# GALC Galactocerebrosidase, Sus scrofa

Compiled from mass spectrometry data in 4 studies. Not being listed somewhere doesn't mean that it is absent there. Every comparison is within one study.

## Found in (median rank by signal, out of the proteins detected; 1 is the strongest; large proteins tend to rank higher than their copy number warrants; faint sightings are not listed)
sperm [no. 1100 of 1800 (1 study)]
pituitary gland [no. 2300 of 6400 (1 study)]
anterior pituitary cells [no. 3700 of 6400 (1 study)]
pancreas [no. 4400 of 6900 (1 study)]